Nceh1 – Neutral cholesterol ester hydrolase 1, Mus musculus [Q8BLF1] (entries 1 to 215 of 431)

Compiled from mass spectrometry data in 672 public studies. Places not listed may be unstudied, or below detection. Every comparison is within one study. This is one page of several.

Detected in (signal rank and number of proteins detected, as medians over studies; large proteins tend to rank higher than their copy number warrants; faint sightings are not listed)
liver-recruited macrophages	#30 of 4600 (1 study)
alveolar macrophages	#74 of 4000 (1 study)
splenic red pulp macrophages	#250 of 6400 (1 study)
macrophages	#270 of 5500 (2 studies, 140 to 390)
blood myeloid cells	#290 of 6000 (1 study)
Hoxb8-derived macrophages	#320 of 5100 (2 studies, 300 to 330)
bone marrow-derived macrophages	#320 of 3600 (13 studies, middle half 260 to 540)
forebrain excitatory neurons	#370 of 4700 (1 study)
cultured microglia	#460 of 7000 (1 study)
preosteoclasts	#410 of 5600 (1 study)
bone marrow-derived macrophages (Mus musculus with Mycobacterium avium)	#290 of 2100 (1 study)
heart infarct border zone	#360 of 2900 (1 study)
gonadal white adipocytes	#610 of 7600 (1 study)
left ventricle	#500 of 4700 (6 studies, 360 to 870)
right ventricle	#500 of 4800 (4 studies, 350 to 880)
cardiomyocytes	#310 of 1800 (3 studies, 280 to 330)
mixed forebrain culture	#440 of 3300 (1 study)
granulosa cells	#440 of 3200 (1 study)
oocytes and preimplantation embryos	#400 of 2600 (1 study)
pancreas	#670 of 7000 (3 studies, 610 to 830)
Purkinje cells	#420 of 2600 (1 study)
MII oocytes	#590 of 5200 (3 studies, 440 to 1400)
right atrium	#630 of 5500 (2 studies, 430 to 830)
skeletal muscle fibers	#390 of 1800 (1 study)
germinal vesicle oocytes	#560 of 3800 (2 studies, 480 to 640)
full-grown oocytes	#520 of 3200 (2 studies, 450 to 580)
heart left ventricle	#470 of 2500 (8 studies, middle half 420 to 570)
kidney	#660 of 5100 (27 studies, middle half 480 to 900)
hippocampal CA pyramidal cell layer	#580 of 3800 (1 study)
cerebral microvessels	#460 of 2300 (1 study)
2-cell embryo	#410 of 1800 (2 studies, 400 to 420)
N9 microglia	#770 of 6300 (1 study)
IMG microglial cells	#860 of 7700 (2 studies, 650 to 1100)
heart	#580 of 3500 (34 studies, middle half 470 to 760)
Y1 cells	#570 of 3400 (1 study)
podocytes	#770 of 5500 (2 studies, 400 to 1100)
mini-oocytes	#820 of 6000 (1 study)
bone marrow-derived dendritic cells (Mus musculus with Murine coronavirus)	#540 of 2600 (1 study)
peritoneal mast cells	#730 of 4700 (1 study)
left atrium	#790 of 5300 (2 studies, 440 to 1100)
4-cell embryo	#450 of 1700 (4 studies, 410 to 1300)
kidney tubules	#870 of 6100 (2 studies, 570 to 1200)
metaphase II oocytes	#450 of 1600 (1 study)
lung fibroblasts	#940 of 7100 (1 study)
J774A.1 cells	#880 of 5900 (1 study)
nucleus pulposus	#750 of 4300 (1 study)
soleus muscle	#800 of 4800 (5 studies, 620 to 1100)
dentate gyrus granule cell layer	#700 of 3700 (1 study)
bone marrow-derived dendritic cells	#620 of 2900 (2 studies, 500 to 750)
1-cell embryo	#520 of 2000 (2 studies, 440 to 600)
alveolar type 2 cells	#730 of 3700 (1 study)
immortalized macrophages	#850 of 4900 (1 study)
spinal cord macrophages	#1100 of 8400 (1 study)
dorsal root ganglion	#1100 of 7900 (3 studies, 500 to 1300)
corpus callosum	#920 of 5100 (2 studies, 750 to 1100)
gastric epithelial cells	#890 of 4400 (1 study)
oocytes	#620 of 2000 (6 studies, 260 to 970)
late 2-cell embryo	#1000 of 5200 (2 studies, 600 to 1400)
frontal cortex	#930 of 4200 (3 studies, 270 to 1200)
late 1-cell embryo	#1000 of 5200 (2 studies, 580 to 1500)
prefrontal cortex	#1100 of 5600 (4 studies, 760 to 2000)
neural retina	#1100 of 6200 (2 studies, 1100 to 1200)
kidney cortex	#590 of 1700 (1 study)
lung	#1100 of 5700 (18 studies, middle half 840 to 1400)
GT1-7 cells	#900 of 3700 (1 study)
brainstem	#1000 of 5000 (2 studies, 790 to 1300)
osteoclasts	#880 of 3400 (1 study)
brain endothelial cells	#1000 of 4900 (4 studies, 810 to 1200)
diaphragm	#1200 of 6100 (1 study)
KP-1 cells	#900 of 3600 (1 study)
8-cell embryo	#650 of 1900 (4 studies, 490 to 1800)
brain	#1100 of 5200 (42 studies, middle half 850 to 1600)
pulmonary artery smooth muscle cells	#720 of 2200 (1 study)
visceral adipose tissue	#1500 of 8700 (1 study)
MIN6 cells	#1200 of 5600 (2 studies, 990 to 1400)
pancreatic islets	#1200 of 5700 (6 studies, 800 to 1700)
monocytic MDSCs	#700 of 1900 (1 study)
muscle	#970 of 3500 (1 study)
peritoneal macrophages	#1400 of 6800 (1 study)
kidney (Mus musculus with Mouse kidney parvovirus)	#750 of 2100 (1 study)
hippocampal slice culture	#690 of 1800 (1 study)
cortico-hippocampal neurons	#1000 of 3800 (1 study)
glomeruli	#1600 of 9700 (1 study)
lung neutrophils	#1100 of 4000 (2 studies, 970 to 1100)
lung tumor	#1200 of 5000 (2 studies, 1100 to 1200)
hepatoma cells	#1600 of 8600 (1 study)
dentate gyrus	#1000 of 3800 (2 studies, 260 to 1800)
kidney glomerulus	#1600 of 8800 (1 study)
hippocampus	#1100 of 4200 (43 studies, middle half 920 to 1300)
KPK cells	#1000 of 3700 (1 study)
midbrain	#1200 of 5100 (1 study)
cerebral cortex	#1200 of 4800 (14 studies, middle half 1000 to 1300)
immortalized bone marrow-derived macrophages	#1200 of 4300 (4 studies, 880 to 2500)
thalamus	#1300 of 5200 (2 studies, 890 to 1700)
rod photoreceptors	#590 of 1100 (1 study)
striatum	#1300 of 5400 (8 studies, middle half 1200 to 1500)
cancer-associated fibroblasts	#1400 of 5500 (1 study)
circle of Willis	#1200 of 4000 (1 study)
rectus femoris muscle	#960 of 2700 (1 study)
inhibitory forebrain neurons	#1100 of 3800 (1 study)
cortex	#1100 of 3400 (4 studies, 310 to 1100)
retina	#1100 of 3800 (14 studies, middle half 770 to 1400)
hypothalamus	#1300 of 5000 (8 studies, middle half 1000 to 1800)
proximal colon	#1400 of 5900 (1 study)
Hoxb8-derived neutrophils	#1200 of 3900 (1 study)
bone marrow neutrophils	#1200 of 4100 (2 studies, 1200 to 1300)
LLC cells	#1400 of 5500 (1 study)
forebrain	#1300 of 4700 (2 studies, 710 to 1900)
spleen	#1600 of 6600 (11 studies, middle half 1400 to 1800)
cerebellum	#1400 of 5500 (9 studies, middle half 1200 to 1600)
astrocytes	#1600 of 6800 (2 studies, 470 to 2800)
BV-2 cells	#1600 of 6100 (4 studies, 1300 to 1800)
RAW264.7 cells	#1400 of 5100 (4 studies, 300 to 2100)
hippocampal neurons	#1800 of 7300 (2 studies, 1300 to 2200)
colon epithelium (Mus musculus with Citrobacter rodentium)	#1700 of 6300 (1 study)
dorsal root ganglion macrophages	#900 of 1900 (1 study)
trachea	#760 of 1300 (1 study)
medial prefrontal cortex	#1000 of 2400 (1 study)
skeletal muscle	#1300 of 3500 (12 studies, middle half 1200 to 1700)
quadriceps muscle	#1300 of 3700 (2 studies, 1300 to 1400)
intestinal epithelial cells	#1900 of 7300 (1 study)
glomerular endothelial cells	#1400 of 4000 (1 study)
urine	#1000 of 2000 (1 study)
nucleus accumbens	#930 of 1700 (4 studies, 820 to 1100)
stomach	#2000 of 7700 (3 studies, 1600 to 2200)
marginal zone B cells	#1600 of 4900 (1 study)
cecum	#1500 of 4200 (1 study)
splenic marginal zone B cells	#1600 of 4900 (1 study)
hepatocytes	#1900 of 7100 (2 studies, 1800 to 2100)
lineage-negative bone marrow cells	#1400 of 4000 (1 study)
cortical cultures (Mus musculus with Human alphaherpesvirus 1)	#1500 of 4100 (1 study)
morula	#1100 of 2400 (4 studies, 620 to 2500)
LM3 cells	#1800 of 5800 (1 study)
tenocytes	#1900 of 6200 (1 study)
olfactory bulb	#1400 of 3600 (3 studies)
spinal cord	#1400 of 3300 (4 studies, 940 to 1400)
bone marrow	#1600 of 4400 (4 studies, 1300 to 2000)
activated B cells	#2100 of 7800 (2 studies, 1700 to 2600)
submandibular gland	#1500 of 3900 (1 study)
cortical astrocytes	#2000 of 6500 (1 study)
jejunum	#2100 of 7600 (2 studies, 1900 to 2300)
gastrocnemius muscle	#1500 of 3800 (4 studies, 1300 to 1700)
B16 cells	#1800 of 5600 (1 study)
cultured hippocampal neurons	#1600 of 4400 (1 study)
ovary	#2100 of 6900 (2 studies, 1500 to 2600)
medial forebrain bundle	#970 of 1500 (1 study)
muscle stem cells	#1900 of 5900 (2 studies, 1900 to 2000)
bone marrow monocytes	#1600 of 4100 (1 study)
spleen B cells	#2000 of 5900 (2 studies, 1600 to 2300)
peritoneal exudate cells	#1800 of 4700 (1 study)
caudate putamen	#990 of 1500 (1 study)
epididymal white adipose tissue	#2000 of 6200 (3 studies, 1600 to 3100)
thymus	#2300 of 7900 (2 studies, 2200 to 2400)
C2C12 cells	#2000 of 6100 (2 studies, 1100 to 3000)
ventral mesencephalon	#1000 of 1500 (1 study)
reprogrammed hepatocytes	#1600 of 3800 (1 study)
mast cells	#2100 of 6600 (1 study)
cortical cultures	#1700 of 4200 (1 study)
calvaria	#1800 of 4600 (1 study)
tendon	#1500 of 3000 (2 studies, 1200 to 1800)
B cells	#2100 of 6000 (3 studies, 1500 to 3700)
mesangial cells	#1600 of 3500 (1 study)
tibialis anterior muscle	#1500 of 3000 (1 study)
brown adipose tissue	#2300 of 6600 (2 studies, 2000 to 2500)
Paneth cells (Mus musculus with Salmonella enterica)	#1900 of 4600 (1 study)
forearm bone	#2300 of 6400 (1 study)
glomerulus	#2100 of 5100 (4 studies, 240 to 3600)
liver	#2100 of 5200 (70 studies, middle half 1700 to 2300)
primary neurons	#2800 of 9200 (1 study)
superior mesenteric artery	#1400 of 2400 (1 study)
NIH-3T3 cells	#2000 of 4900 (5 studies, 2000 to 3300)
CD8+ T cells	#2400 of 6700 (10 studies, middle half 1800 to 3100)
primary myoblasts	#2100 of 5000 (2 studies, 1600 to 2600)
sublingual gland	#1800 of 3900 (1 study)
thoracic aorta	#2600 of 7900 (1 study)
bEnd.3 cells	#2200 of 5300 (2 studies)
sciatic nerve	#2400 of 6400 (5 studies, 1200 to 2900)
natural killer cells	#2000 of 4600 (2 studies, 1600 to 2400)
sperm	#2100 of 4600 (2 studies, 1700 to 2400)
Paneth cells	#2100 of 4600 (1 study)
lymph node fibroblastic reticular cells	#1600 of 2800 (1 study)
intestinal organoids	#2200 of 5300 (2 studies, 1700 to 2800)
pancreatic cancer cells	#2600 of 7100 (1 study)
CD4+ T cells	#2600 of 7100 (5 studies, 2300 to 4400)
neuroblastoma tumor	#2900 of 8200 (2 studies, 2300 to 3400)
activated CD4+ T cells	#2200 of 4600 (2 studies, 1800 to 2500)
motor cortex	#1400 of 2100 (1 study)
ileum	#2500 of 6100 (1 study)
pelvis	#2500 of 6100 (1 study)
subcutaneous adipose tissue	#3000 of 8700 (1 study)
T cells	#2500 of 6100 (3 studies, 2400 to 3400)
C2C12 myotubes	#1900 of 3600 (3 studies, 1400 to 2100)
cortical neurons	#2400 of 5500 (6 studies, 1100 to 3200)
femur	#2600 of 6200 (1 study)
microglia	#2400 of 5200 (9 studies, middle half 1300 to 2900)
γδT17 cells	#2600 of 6100 (1 study)
B16-F10 cells	#2800 of 7400 (1 study)
AML12 cells	#2500 of 5800 (2 studies, 2400 to 2700)
Neuro-2a cells	#2900 of 7200 (2 studies, 2700 to 3000)
liver endothelial cells	#2200 of 4100 (1 study)
ventral tegmental area	#2000 of 3200 (1 study)
colon epithelial cells	#2400 of 4700 (5 studies, 830 to 3900)
fibroblasts	#2800 of 6400 (2 studies, 2400 to 3200)
cytotoxic T cells	#2800 of 6600 (5 studies, 2400 to 3400)
leukemia stem cells	#2700 of 6100 (2 studies, 1600 to 3900)
large intestine	#3000 of 7300 (1 study)
spinal cord stem cell cultures	#2500 of 4900 (1 study)
distal colon	#2800 of 6000 (1 study)
Hepa 1-6 cells	#2800 of 6100 (2 studies)
intestine	#3200 of 7600 (3 studies, 1400 to 5200)
spinal cord neural stem cells	#2700 of 5400 (1 study)
synovial fluid cells	#2100 of 3100 (1 study)
NCU10K cells	#2300 of 3600 (1 study)
pericytes	#2700 of 5000 (1 study)
hippocampal graft (Homo sapiens with Mus musculus)	#3300 of 7600 (1 study)